Title: mre11, Double-strand break repair protein MRE11 in Xenopus laevis

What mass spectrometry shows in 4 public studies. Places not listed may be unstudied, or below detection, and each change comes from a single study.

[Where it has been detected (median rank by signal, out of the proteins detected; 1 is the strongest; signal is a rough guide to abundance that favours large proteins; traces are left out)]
- oocytes: #2000 of 5100 (1 study)

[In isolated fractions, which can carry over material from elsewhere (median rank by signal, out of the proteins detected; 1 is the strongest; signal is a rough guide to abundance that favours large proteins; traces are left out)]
- egg extract, chromatin: #52 of 1100 (2 studies, 41 to 62)

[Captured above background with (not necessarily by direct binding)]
- DNA-bead pull-downs from Xenopus laevis egg extract | DNA beads vs control | 4.3× (n=4)

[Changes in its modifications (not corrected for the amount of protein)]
- S4 phosphorylation (Q9W6K1): progesterone-matured Xenopus laevis oocytes injected with HA-TRIM21 mRNA | Gwl depletion vs control antibody, 4 h after germinal vesicle breakdown | 12× lower (n=5)
- S646 phosphorylation (Q9W6K1): progesterone-matured Xenopus laevis oocytes injected with HA-TRIM21 mRNA | Gwl depletion vs control antibody, at germinal vesicle breakdown | 6.6× higher (n=5)
- T636 phosphorylation (Q9W6K1): progesterone-matured Xenopus laevis oocytes injected with HA-TRIM21 mRNA | Gwl depletion vs control antibody, at germinal vesicle breakdown | quantified only in control GVBD (n=5)
- T636 phosphorylation (Q9W6K1): progesterone-matured Xenopus laevis oocytes injected with HA-TRIM21 mRNA | Gwl depletion vs control antibody, 4 h after germinal vesicle breakdown | quantified only in control GVBD+4h (n=5)
- T664 phosphorylation (Q9W6K1): progesterone-matured Xenopus laevis oocytes injected with HA-TRIM21 mRNA | Gwl depletion vs control antibody, at germinal vesicle breakdown | 4× higher (n=5)